Gallus gallus PAPSS2 3'-phosphoadenosine-5'-phosphosulfate synthase [A0A1D5P1D0]

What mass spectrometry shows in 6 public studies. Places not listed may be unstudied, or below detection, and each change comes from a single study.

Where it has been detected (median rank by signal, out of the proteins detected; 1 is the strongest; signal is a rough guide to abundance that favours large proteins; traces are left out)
embryonic fibroblasts  #270 of 2300 (1 study)
liver  #630 of 3300 (2 studies, 470 to 790)
skeletal muscle  #610 of 1000 (1 study)
chondrogenic micromass culture  #1900 of 5900 (1 study)
bursa of Fabricius (Gallus gallus with Reticuloendotheliosis virus)  #2400 of 5600 (1 study)

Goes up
day 15 vs day 1 of chondrogenic culture, in chondrogenic micromass cultures from chicken embryonic limb bud chondroprogenitor cells: 11× (n=3)
day 6 vs day 1 of chondrogenic culture, in chondrogenic micromass cultures from chicken embryonic limb bud chondroprogenitor cells: 4.2× (n=3)

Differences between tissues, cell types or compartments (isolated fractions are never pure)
migrasomes (collagen) vs cell body, in Gallus gallus embryo cells: 1.4× lower (n=3)
migrasomes (trypsin) vs cell body, in Gallus gallus embryo cells: 1.5× lower (n=2)